**Probable E3 ubiquitin-protein ligase DTX2 (Dtx2), Mus musculus [Q8R3P2]**

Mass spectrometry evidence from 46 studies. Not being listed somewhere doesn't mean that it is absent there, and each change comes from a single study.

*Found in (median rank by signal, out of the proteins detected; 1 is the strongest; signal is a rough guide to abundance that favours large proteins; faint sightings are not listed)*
* MII oocytes; rank 720 of 5200 (3 studies, 510 to 1100)
* 1-cell embryo; rank 500 of 2000 (2 studies, 400 to 600)
* late 1-cell embryo; rank 840 of 5200 (2 studies, 700 to 970)
* full-grown oocytes; rank 670 of 3200 (2 studies, 670 to 680)
* late 2-cell embryo; rank 960 of 5200 (2 studies, 830 to 1100)
* germinal vesicle oocytes; rank 830 of 3800 (2 studies, 680 to 980)
* 2-cell embryo; rank 590 of 1800 (2 studies, 540 to 630)
* oocytes and preimplantation embryos; rank 720 of 2600 (1 study)
* 4-cell embryo; rank 620 of 1700 (4 studies, 420 to 1100)
* metaphase II oocytes; rank 630 of 1600 (1 study)
* 8-cell embryo; rank 740 of 1900 (4 studies, 470 to 1400)
* mini-oocytes; rank 1300 of 6000 (1 study)
* oocytes; rank 800 of 2000 (7 studies, 330 to 1900)
* morula; rank 1000 of 2400 (4 studies, 660 to 1600)
* IMG microglial cells; rank 3300 of 8300 (1 study)
* embryonic stem cells; rank 3100 of 6900 (2 studies, 2200 to 4100)
* Hepa 1-6 cells; rank 3400 of 7800 (1 study)
* spermatocytes; rank 3500 of 7000 (1 study)
* round spermatids; rank 3500 of 7000 (1 study)
* spermatogonia; rank 4000 of 7300 (1 study)
* E0771 cells; rank 4100 of 6000 (1 study)
* visceral adipose tissue; rank 5000 of 8700 (1 study)
* hepatoma cells; rank 5000 of 8600 (1 study)
* testis; rank 5000 of 8400 (3 studies, 4600 to 5000)
* subcutaneous adipose tissue; rank 5100 of 8700 (1 study)
* embryonic fibroblasts; rank 5100 of 8200 (3 studies, 4700 to 6000)
* posterior presomitic mesoderm; rank 5000 of 7800 (1 study)
* cortical neurons; rank 5800 of 8600 (1 study)

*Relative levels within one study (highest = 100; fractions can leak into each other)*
* late 1-cell embryo 100, MII oocytes 95, 4-cell embryo 91, late 2-cell embryo 90, down to blastocyst 17

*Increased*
* B cells purified from lymph nodes of adult C57BL/6 mice | anti-CD40 (40 h) vs naive | 1.7× (n=3)
* cytoplasmic fraction of bone marrow cells from INR leukemic mice co-cultured with bone marrow endothelial cells | Compound 27 Elovl1 inhibitor (5 days) vs vehicle | 1.8× (n=3)
* mouse embryonic stem cells (E14TG2a) differentiated towards epiblast-like cells | 48 h of epiblast-like cell induction vs untreated | 1.7× (n=4)
* livers of adult female mice after 24 h fasting | hepatocyte Tsc1 knockout vs wild type | 1.5× (n=4)
* macrophages differentiated in culture from mouse Hoxb8 progenitors with M-CSF | LPS (100 ng/ml, 24 h) vs untrained | 2.5× (n=4)
* mouse embryonic fibroblast (MEF) cells | osmotic stress (sucrose 450 mosm/L, 24 h) vs control medium, both mock transfected | 2.2× (n=5)
* mouse embryonic fibroblast (MEF) cells | osmotic stress (sucrose 450 mosm/L, 24 h) vs control medium, both Bpgm knockdown | 2.1× (n=5)
* oocytes isolated from mouse ovaries | postnatal day 15 vs day 10 | 4.2× (n=6)
* RAW264.7-Dox-Cas9 mouse macrophage cells with Cas9 induced by doxycycline | LPS vs untreated, in ROSA control knockout cells | 2× (n=3)
* sorted male germ cells from mouse testis | round spermatids vs late diplotene spermatocytes | 3.1× (n=3)
* back skin of adult mice | zileuton vs vehicle gel, both with imiquimod | 1.7× (n=6)

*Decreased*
* splenic CD23+ B cells from mice, purified and stimulated in vitro | TLR9 ligand added vs none, in wild-type B cells stimulated with anti-IgM and anti-CD40 | 1.3× (n=4)
* splenic CD23+ B cells from mice, purified and stimulated in vitro | TLR9 ligand added vs none, in Rock1 knockout B cells stimulated with anti-IgM and anti-CD40 | 1.4× (n=4)
* C2C12 mouse myoblast cells | Zbed6 knockout vs wild type | 1.8×
* medium conditioned for 24 h by gonadal white adipose tissue adipocytes from high-fat-diet-fed mice | medium from Atg7 knockout adipocytes vs medium from wild type adipocytes, both on high-fat diet | 3.4× (n=4)
* oocyte-like cells (mini-oocytes) induced in culture from mouse embryonic stem cells vs fully grown oocytes collected from ovaries of mice | 4F mini-oocytes (day 21) vs in vivo fully grown oocytes | 2.6× (n=3)
* oocyte-like cells (mini-oocytes) induced in culture from mouse embryonic stem cells vs fully grown oocytes collected from ovaries of mice | 8F mini-oocytes (day 21) vs in vivo fully grown oocytes | 2.7× (n=3)
* MutuDC dendritic cell line from mouse | CpG vs mock | 1.8× (n=3)
* sorted male germ cells from mouse testis | early pachytene vs zygotene spermatocytes | 1.6× (n=3)
* subcutaneous white adipose tissue of male C57BL/6J mice | cold (5 °C) vs thermoneutral (30 °C), 3 weeks | 1.7× (n=5)

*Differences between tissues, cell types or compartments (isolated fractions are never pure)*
* extracellular vesicles from mouse 4T1 breast cancer cells | MoVes vs small EVs | 4.5× lower (n=3)

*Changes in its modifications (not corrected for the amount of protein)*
* Y214 phosphorylation (Q8R3P2): mouse 3T3-L1 adipocytes differentiated in culture | chronic insulin vs untreated, both insulin-stimulated | 2.8× lower (n=4)
* Y214 phosphorylation (Q8R3P2): mouse 3T3-L1 adipocytes differentiated in culture | dexamethasone vs untreated, both insulin-stimulated | 4.1× lower (n=4)
* Y214 phosphorylation (Q8R3P2): mouse 3T3-L1 adipocytes differentiated in culture | TNF vs untreated, both insulin-stimulated | 4.6× lower (n=4)
* Y224 phosphorylation (Q8R3P2): mouse 3T3-L1 adipocytes differentiated in culture | chronic insulin vs untreated, both insulin-stimulated | 2.8× lower (n=4)
* Y224 phosphorylation (Q8R3P2): mouse 3T3-L1 adipocytes differentiated in culture | dexamethasone vs untreated, both insulin-stimulated | 2.1× lower (n=4)